**LOC72520 – LOC72520 protein, Mus musculus**

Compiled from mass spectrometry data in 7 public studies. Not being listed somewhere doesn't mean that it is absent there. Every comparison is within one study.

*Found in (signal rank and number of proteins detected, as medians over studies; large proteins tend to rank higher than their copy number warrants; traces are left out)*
- tendon  #1200 of 2300 (1 study)
- hepatoma cells  #2700 of 8600 (1 study)
- anterior presomitic mesoderm  #4000 of 7500 (1 study)
- posterior presomitic mesoderm  #4100 of 7400 (1 study)
- embryonic fibroblasts  #4200 of 7700 (1 study)
- embryonic stem cells  #4300 of 7200 (1 study)
- somites  #4500 of 7500 (1 study)
- lung fibroblasts  #4500 of 7100 (1 study)

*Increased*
- splenic CD23+ B cells from mice, purified and stimulated in vitro | TLR9 ligand added vs none, in Rock1 knockout B cells stimulated with anti-IgM and anti-CD40 | 1.4x (n=4)

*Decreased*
- quiescent primary lung fibroblasts from mice, grown to confluence in culture | 32 °C vs 37 °C, both in 350 mOsm/l medium | 2.2x (n=2)